# Dynactin subunit 1 (DCTN1) in Homo sapiens (entries 1 to 289 of 1158)

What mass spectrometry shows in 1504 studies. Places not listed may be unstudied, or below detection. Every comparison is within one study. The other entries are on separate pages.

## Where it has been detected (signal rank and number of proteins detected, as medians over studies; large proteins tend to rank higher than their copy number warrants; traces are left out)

* premotor cortex  rank 73 of 3700 (1 study)
* renal proximal tubular epithelial cells (Homo sapiens with BK polyomavirus)  rank 120 of 7500 (1 study)
* renal proximal tubular epithelial cells  rank 120 of 7500 (1 study)
* iPSC-derived neural cells  rank 130 of 8300 (1 study)
* urothelial cells  rank 160 of 7500 (1 study)
* iPSC-derived neuronal cells  rank 170 of 7600 (1 study)
* urothelial cells (Homo sapiens with BK polyomavirus)  rank 170 of 7500 (1 study)
* osteoblasts  rank 170 of 7100 (1 study)
* luminal progenitor cells  rank 160 of 5800 (1 study)
* NCI-H929 cells  rank 210 of 8500 (1 study)
* GSC456 glioblastoma stem cells  rank 200 of 7000 (1 study)
* lentoid bodies  rank 220 of 8700 (1 study)
* ovarian clear cell carcinoma cells  rank 190 of 6100 (1 study)
* endothelial cells  rank 160 of 4300 (1 study)
* RERF-LC-KJ cells  rank 140 of 3300 (1 study)
* fibroblasts (Homo sapiens with Murine respirovirus)  rank 220 of 7300 (1 study)
* LM2 cells  rank 240 of 7400 (1 study)
* TIG-3 cells  rank 230 of 6700 (1 study)
* bone marrow stromal stem cells  rank 180 of 3700 (1 study)
* RC-K8 cells  rank 260 of 7800 (1 study)
* midbrain organoids  rank 200 of 4400 (2 studies, 120 to 270)
* pancreatic neuroendocrine neoplasm  rank 250 of 7000 (1 study)
* tumor  rank 240 of 6200 (1 study)
* differentiated neural progenitor cells  rank 240 of 5900 (1 study)
* TT cells  rank 280 of 8100 (1 study)
* JJN-3 cells  rank 290 of 8400 (1 study)
* cortical organoids  rank 220 of 4800 (5 studies, 49 to 540)
* kidney tubular epithelial cells  rank 310 of 9200 (1 study)
* fibroblasts (Homo sapiens with human cytomegalovirus)  rank 260 of 6600 (1 study)
* COR-L24 cells  rank 300 of 8500 (1 study)
* HCA2 fibroblasts  rank 150 of 2000 (1 study)
* embryoid bodies  rank 280 of 7200 (1 study)
* placenta barrier model  rank 280 of 7000 (1 study)
* cervical squamous cell carcinoma cells  rank 260 of 6300 (1 study)
* mammary epithelial and breast cancer cell lines  rank 230 of 4300 (1 study)
* pluripotent stem cell-derived neurons  rank 220 of 4100 (1 study)
* OCI-Ly1 cells  rank 310 of 7900 (1 study)
* iris  rank 190 of 2800 (1 study)
* HK-2 cells (Homo sapiens with Severe acute respiratory syndrome coronavirus 2)  rank 240 of 4300 (1 study)
* pleura  rank 280 of 5500 (1 study)
* iPSC-derived astrocytes (Homo sapiens with JC polyomavirus)  rank 330 of 7600 (1 study)
* CHME3 cells  rank 230 of 3800 (1 study)
* MCF7 and T47D cells  rank 340 of 7400 (1 study)
* HFFF-TERT fibroblasts (Homo sapiens with human cytomegalovirus)  rank 300 of 5800 (1 study)
* TEX cells  rank 330 of 6800 (1 study)
* SK-N-SH cells (Homo sapiens with Severe acute respiratory syndrome coronavirus 2)  rank 280 of 4600 (1 study)
* synovial membrane  rank 340 of 7000 (1 study)
* AC16 cells (Homo sapiens with Severe acute respiratory syndrome coronavirus 2)  rank 280 of 4400 (1 study)
* paraganglioma  rank 250 of 3500 (1 study)
* naive pluripotent stem cells  rank 280 of 4300 (1 study)
* synovial fibroblasts  rank 340 of 6000 (1 study)
* 1BR3-hTERT cells  rank 380 of 7400 (1 study)
* Hs 578T cells  rank 330 of 5600 (2 studies, 260 to 400)
* Ewing sarcoma cells  rank 380 of 7300 (1 study)
* dental pulp stem cells  rank 290 of 4400 (1 study)
* internal thoracic artery endothelial cells  rank 240 of 3000 (1 study)
* Ewing sarcoma xenograft tumors (Homo sapiens with Mus musculus)  rank 330 of 5600 (1 study)
* bone marrow mesenchymal stem cells  rank 330 of 5500 (2 studies, 230 to 440)
* osteosarcoma cells  rank 380 of 7100 (1 study)
* cytotrophoblast progenitor cells  rank 250 of 2900 (1 study)
* UPMM2 cells  rank 250 of 3000 (1 study)
* Tig120 fibroblasts  rank 270 of 3500 (1 study)
* A549-hACE2 cells (Homo sapiens with Severe acute respiratory syndrome coronavirus 2)  rank 380 of 6700 (1 study)
* KBM-7 cells  rank 400 of 7500 (1 study)
* HFFF2 cells (Homo sapiens with Human betaherpesvirus 5)  rank 380 of 6800 (1 study)
* hTERT RPE-1 cells  rank 390 of 7100 (3 studies, 190 to 850)
* HFFF2 cells  rank 380 of 6700 (1 study)
* pericytes (Homo sapiens with Human immunodeficiency virus 1 with Severe acute respiratory syndrome coronavirus 2)  rank 370 of 6500 (1 study)
* colon organoids  rank 270 of 3300 (3 studies, 250 to 1600)
* A549-hACE2 cells  rank 390 of 6700 (1 study)
* HFFF-TERT fibroblasts (Homo sapiens with Human betaherpesvirus 5)  rank 400 of 7000 (2 studies, 140 to 660)
* pericytes (Homo sapiens with Severe acute respiratory syndrome coronavirus 2)  rank 380 of 6500 (1 study)
* urothelial tumoroids  rank 300 of 3800 (1 study)
* MOLT-4 cells  rank 360 of 5600 (2 studies, 190 to 530)
* retinal pigment epithelium  rank 410 of 7100 (1 study)
* bronchial epithelial cells (Homo sapiens with Severe acute respiratory syndrome coronavirus 2)  rank 360 of 5400 (1 study)
* JeKo-1 cells  rank 360 of 5500 (1 study)
* bronchial epithelial cells (Homo sapiens with Severe acute respiratory syndrome-related coronavirus)  rank 360 of 5400 (1 study)
* SNU-423 cells  rank 400 of 6600 (1 study)
* GAMG cells  rank 410 of 7000 (2 studies, 400 to 420)
* iPSC-derived cardioids  rank 340 of 4600 (1 study)
* pericytes  rank 410 of 6500 (1 study)
* giant cell tumor of bone cells  rank 430 of 7000 (1 study)
* mesenchymal stem cells  rank 350 of 4800 (4 studies, 240 to 1200)
* BT-549 cells  rank 390 of 5900 (4 studies, 240 to 1100)
* iPSC-derived retinal pigment epithelium  rank 450 of 7600 (1 study)
* NCI-H1568 cells  rank 440 of 7200 (1 study)
* SW1710 cells  rank 260 of 2500 (1 study)
* MEL202 R625G-DEG cells  rank 460 of 7900 (1 study)
* SW480 and SW620 cells  rank 320 of 3700 (1 study)
* myoblasts (Homo sapiens with Zika virus)  rank 300 of 3300 (1 study)
* HFFF-TERT fibroblasts  rank 440 of 6900 (2 studies, 360 to 520)
* HCCLM3 cells  rank 410 of 5800 (1 study)
* kidney tubulointerstitium  rank 440 of 6800 (1 study)
* bladder cancer cell lines  rank 380 of 4900 (1 study)
* blood platelets  rank 280 of 2600 (4 studies, 170 to 680)
* mesangial cells  rank 450 of 6800 (1 study)
* HFFF-TERT fibroblasts (Homo sapiens with Vaccinia virus)  rank 460 of 6900 (2 studies, 380 to 540)
* BJ-5ta cells  rank 440 of 6400 (1 study)
* MDA-MB-231-LM2 cells  rank 410 of 5600 (1 study)
* mitral valve  rank 300 of 3000 (1 study)
* Hep3B2.1-7 cells  rank 450 of 6600 (1 study)
* OKF6/TERT1 cells  rank 360 of 4100 (1 study)
* UPMM3 cells  rank 320 of 3200 (1 study)
* KM12L4a cells  rank 430 of 5600 (1 study)
* cancer cell lines  rank 470 of 6900 (2 studies, 310 to 630)
* dermal lymphatic endothelial cells  rank 390 of 4600 (1 study)
* dorsolateral prefrontal cortex  rank 310 of 2800 (1 study)
* ERα-CALUX cells  rank 400 of 4700 (1 study)
* SNU-C5 cells (Homo sapiens with Escherichia coli)  rank 560 of 9100 (1 study)
* CD34+ hematopoietic stem/progenitor cells  rank 490 of 7000 (1 study)
* urothelial tumor cells  rank 360 of 3700 (1 study)
* iPSC-derived myoblasts  rank 460 of 5700 (1 study)
* LS180 cells  rank 640 of 11000 (1 study)
* UM-UC-3 cells  rank 400 of 4100 (2 studies, 270 to 530)
* HUVEC-CS cells  rank 480 of 5900 (1 study)
* medulloblastoma  rank 540 of 7700 (2 studies, 420 to 670)
* motor cortex  rank 340 of 3000 (1 study)
* MAST109 cells  rank 580 of 8700 (1 study)
* brain parenchyma  rank 150 of 570 (1 study)
* pancreatic stellate cells  rank 410 of 4200 (1 study)
* pancreatic duct-like organoids  rank 460 of 5200 (2 studies, 380 to 550)
* glioblastoma tumor  rank 360 of 3100 (1 study)
* Mast97 cells  rank 600 of 8700 (1 study)
* liver spheroids  rank 500 of 5900 (1 study)
* liver sinusoidal endothelial cells  rank 540 of 6800 (1 study)
* stem cell-derived cerebral organoids  rank 490 of 5600 (1 study)
* cultured breast cell line  rank 550 of 6900 (1 study)
* WI-38 cells  rank 330 of 2500 (1 study)
* RPE1 cells  rank 410 of 3800 (4 studies, 340 to 800)
* memory T cells  rank 490 of 5500 (1 study)
* GP2d cells  rank 530 of 6200 (1 study)
* A1847 cells  rank 440 of 4400 (1 study)
* U1 cells (Homo sapiens with Human immunodeficiency virus 1)  rank 550 of 6400 (1 study)
* SNU-C5 cells  rank 620 of 8000 (1 study)
* nasal mucosa  rank 440 of 4000 (1 study)
* meibomian gland carcinoma cells  rank 420 of 3800 (1 study)
* craniopharyngioma  rank 420 of 3600 (1 study)
* bronchial epithelial cells  rank 420 of 3600 (2 studies, 340 to 500)
* N/TERT keratinocytes  rank 480 of 4700 (1 study)
* brain microvascular endothelial cells  rank 490 of 4900 (5 studies, 450 to 1500)
* HFF-1 cells (Homo sapiens with Human betaherpesvirus 5)  rank 500 of 5100 (1 study)
* glomerulus  rank 310 of 1800 (4 studies, 200 to 1400)
* MDA-MB-468 cells  rank 530 of 5600 (5 studies, 500 to 880)
* SaOS-2 cells  rank 520 of 5400 (2 studies, 300 to 750)
* UPMD2 cells  rank 400 of 3200 (1 study)
* coronary artery smooth muscle cells  rank 430 of 3600 (2 studies, 420 to 440)
* 1321N1 cells  rank 750 of 11000 (1 study)
* D283 Med cells  rank 700 of 9600 (1 study)
* white matter  rank 320 of 2000 (6 studies, 210 to 710)
* A549 cells (Homo sapiens with Human adenovirus C serotype 5)  rank 540 of 5600 (1 study)
* A-498 cells  rank 530 of 5300 (2 studies, 330 to 740)
* iPSC-derived astrocytes  rank 600 of 6800 (4 studies, 470 to 920)
* MD55A3 cells  rank 640 of 7700 (1 study)
* U2OS cells  rank 510 of 5000 (19 studies, middle half 400 to 930)
* iPSC-derived cortical neurons  rank 540 of 5500 (2 studies, 47 to 1000)
* low-grade serous ovarian carcinoma cell lines  rank 540 of 5500 (1 study)
* KCNR cells  rank 680 of 8700 (1 study)
* organotypic epidermis  rank 610 of 6700 (1 study)
* Huh7 cells (Homo sapiens with SARS coronavirus)  rank 600 of 6500 (1 study)
* A549-ACE2 cells (Homo sapiens with Severe acute respiratory syndrome coronavirus 2)  rank 560 of 5700 (3 studies, 290 to 1300)
* skull bone marrow  rank 500 of 4300 (1 study)
* temporal cortex  rank 520 of 4800 (2 studies)
* astrocytes (Homo sapiens with Severe acute respiratory syndrome coronavirus 2)  rank 560 of 5600 (1 study)
* A549-ACE2 cells  rank 570 of 5700 (3 studies, 290 to 1300)
* induced neurons  rank 580 of 5900 (5 studies, 210 to 830)
* lung microvascular endothelial cells  rank 520 of 4600 (1 study)
* medulloblastoma tumor  rank 700 of 8300 (1 study)
* LX-2 cells  rank 650 of 7300 (2 studies, 370 to 940)
* head and neck squamous cell carcinoma tumor  rank 730 of 9200 (1 study)
* neurons  rank 590 of 5800 (1 study)
* RKO cells  rank 580 of 5600 (8 studies, middle half 480 to 680)
* macrophages  rank 470 of 3600 (2 studies, 320 to 610)
* PNT1A cells  rank 560 of 5300 (1 study)
* skin-derived mast cells  rank 500 of 4100 (1 study)
* SKOV3-IP1 cells  rank 620 of 6300 (1 study)
* K029A cells  rank 630 of 6600 (1 study)
* subcutaneous adipose tissue  rank 490 of 3900 (3 studies, 470 to 950)
* NB1 cells  rank 710 of 8300 (2 studies, 130 to 1300)
* pancreatic β-like cell spheroids  rank 380 of 2400 (1 study)
* Panc 10.05 cells  rank 580 of 5500 (1 study)
* C-28/I2 cells  rank 490 of 3800 (1 study)
* right atrium  rank 570 of 5200 (2 studies, 300 to 840)
* adipose tissue mast cells  rank 430 of 3000 (1 study)
* neutrophils  rank 420 of 2900 (5 studies, 260 to 1100)
* HaCaT cells (Homo sapiens with Human alphaherpesvirus 1)  rank 600 of 5800 (1 study)
* myospheres  rank 390 of 2500 (1 study)
* podocytes  rank 410 of 2700 (2 studies, 370 to 460)
* testis  rank 500 of 3900 (2 studies, 180 to 820)
* A673 cells  rank 620 of 5900 (2 studies, 580 to 660)
* Ishikawa cells  rank 590 of 5400 (2 studies, 460 to 730)
* hepatic progenitor cells  rank 470 of 3400 (1 study)
* double-positive cells  rank 620 of 5800 (1 study)
* interventricular septum  rank 600 of 5400 (1 study)
* naive T cells  rank 600 of 5400 (1 study)
* breast cell lines  rank 400 of 2300 (1 study)
* skin mast cells  rank 440 of 2900 (1 study)
* trophectoderm stem cells  rank 450 of 3000 (1 study)
* WM239A cells  rank 700 of 7200 (1 study)
* hepatic stellate cells  rank 660 of 6400 (1 study)
* skeletal muscle myotubes  rank 480 of 3400 (2 studies, 130 to 830)
* LPS141 cells  rank 670 of 6600 (1 study)
* cerebral cortex  rank 560 of 4600 (6 studies, 270 to 910)
* cancer-associated fibroblasts  rank 680 of 6700 (2 studies, 170 to 1200)
* SK-MEL-2 cells  rank 680 of 6600 (1 study)
* Kasumi-1 cells  rank 560 of 4500 (3 studies, 400 to 670)
* colon submucosa/wall  rank 460 of 3000 (1 study)
* skin fibroblasts  rank 540 of 4100 (9 studies, middle half 520 to 660)
* hippocampus  rank 540 of 4100 (4 studies, 260 to 1800)
* astrocytes  rank 530 of 4000 (3 studies, 470 to 940)
* OVCAR-8 cells  rank 660 of 6000 (3 studies, 310 to 1000)
* myoblasts  rank 440 of 2700 (2 studies, 310 to 570)
* A549 cells (Homo sapiens with Severe acute respiratory syndrome coronavirus 2)  rank 540 of 4100 (4 studies, 390 to 1200)
* UT-7 cells  rank 650 of 5900 (1 study)
* SK-N-BE(2) cells (Homo sapiens with Human alphaherpesvirus 3)  rank 640 of 5600 (1 study)
* LNCaP AI cells  rank 700 of 6700 (1 study)
* ovarian tumor  rank 730 of 7300 (3 studies, 630 to 1500)
* A549 cells (Homo sapiens with Influenza B virus)  rank 630 of 5300 (1 study)
* frontal cortex  rank 510 of 3500 (6 studies, 160 to 830)
* cultured adipocytes  rank 670 of 6000 (1 study)
* hepatocyte-like cells  rank 500 of 3300 (1 study)
* subplate  rank 250 of 830 (1 study)
* AC16 cells  rank 700 of 6500 (2 studies, 470 to 930)
* Burkitt lymphoma tumor  rank 610 of 4900 (1 study)
* Patu-T cells  rank 460 of 2800 (1 study)
* hippocampal graft (Homo sapiens with Mus musculus)  rank 770 of 7600 (1 study)
* brainstem organoids  rank 490 of 3000 (1 study)
* 293T cells (Homo sapiens with Severe acute respiratory syndrome coronavirus 2)  rank 770 of 7600 (1 study)
* astrocytes (Homo sapiens with Human immunodeficiency virus 1 with Severe acute respiratory syndrome coronavirus 2)  rank 670 of 5600 (1 study)
* foreskin fibroblasts  rank 490 of 3000 (3 studies, 140 to 740)
* iPSC-derived neurons  rank 740 of 6800 (6 studies, 190 to 2000)
* HFF-1 cells  rank 610 of 4700 (4 studies, 420 to 1200)
* cardiac organoids  rank 650 of 5200 (2 studies, 120 to 1200)
* LS1034 cells  rank 800 of 7900 (1 study)
* brain capillary  rank 180 of 390 (1 study)
* ARPE-19 cells  rank 730 of 6600 (2 studies, 460 to 1000)
* T2 cells  rank 620 of 4700 (1 study)
* tumor pericytes  rank 680 of 5600 (1 study)
* retina  rank 580 of 4100 (2 studies, 340 to 820)
* SGBS preadipocytes  rank 470 of 2600 (1 study)
* cartilage chondrocytes  rank 510 of 3100 (1 study)
* U937 cells  rank 670 of 5400 (6 studies, 300 to 1100)
* cerebellar white matter  rank 270 of 890 (1 study)
* infrarenal aorta  rank 450 of 2300 (1 study)
* meningioma  rank 370 of 1600 (2 studies, 310 to 440)
* A549 cells  rank 730 of 6200 (29 studies, middle half 610 to 1500)
* substantia nigra  rank 530 of 3200 (4 studies, 120 to 730)
* KYSE-270 cells  rank 840 of 8300 (1 study)
* stem cell-derived cardiomyocyte aggregates  rank 580 of 4000 (1 study)
* brain organoids (Homo sapiens with Oropouche virus)  rank 670 of 5200 (1 study)
* 293T cells  rank 680 of 5400 (2 studies, 610 to 760)
* iPSC-derived podocytes  rank 550 of 3400 (1 study)
* cerebral organoids  rank 690 of 5400 (9 studies, middle half 490 to 820)
* LNCaP-abl cells  rank 410 of 1900 (1 study)
* HFF-1 cells (Homo sapiens with Monkeypox virus)  rank 520 of 3000 (1 study)
* SK-N-SH cells (Homo sapiens with Japanese encephalitis virus)  rank 530 of 3200 (1 study)
* SK-OV-3 cells  rank 620 of 4400 (4 studies, 530 to 1600)
* kidney cortex  rank 640 of 4600 (2 studies, 540 to 750)
* HPNE cells  rank 660 of 4900 (1 study)
* prostate cancer organoids  rank 800 of 7100 (1 study)
* oocytes  rank 410 of 1900 (1 study)
* patient-derived tumoroids  rank 770 of 6600 (1 study)
* dermal fibroblasts  rank 700 of 5300 (10 studies, middle half 460 to 1100)
* aortic endothelial cells  rank 750 of 6100 (2 studies, 430 to 1100)
* induced regulatory T cells  rank 570 of 3500 (1 study)
* valve interstitial cells  rank 840 of 7600 (1 study)
* RPTEC/TERT1 cells  rank 560 of 3300 (2 studies)
* adrenal medulla  rank 480 of 2400 (1 study)
* middle temporal gyrus  rank 560 of 3200 (1 study)
* breast  rank 630 of 4200 (4 studies, 490 to 1000)
* ovarian carcinoma  rank 650 of 4400 (1 study)
* T-ALL cells  rank 680 of 4800 (2 studies, 360 to 1000)
* ML-2 cells  rank 740 of 5800 (1 study)
* neural stem cell spheroids  rank 500 of 2600 (1 study)
* H9 embryonic stem cells  rank 660 of 4600 (1 study)
* KMS-34 cells  rank 670 of 4700 (1 study)
* HMy2.C1R cells  rank 870 of 7700 (1 study)
* Huh7 cells (Homo sapiens with MERS coronavirus)  rank 820 of 6900 (1 study)
* brain  rank 660 of 4500 (4 studies, 330 to 1100)
* HUVEC  rank 770 of 6000 (7 studies, 320 to 1200)
* platelets  rank 550 of 3100 (7 studies, 240 to 900)
* U251 cells  rank 730 of 5400 (3 studies, 540 to 1500)
* SH-SY5Y cells  rank 840 of 7100 (16 studies, middle half 500 to 1000)
* NB4 cells  rank 700 of 4900 (2 studies, 640 to 760)
* SD-1 cells  rank 750 of 5700 (1 study)
* visceral adipose tissue  rank 490 of 2400 (2 studies, 480 to 500)
* U-87 MG cells  rank 720 of 5200 (4 studies, 470 to 1200)
* KGN cells  rank 640 of 4100 (3 studies, 440 to 1100)
* colon mucosa  rank 620 of 3700 (4 studies, 550 to 660)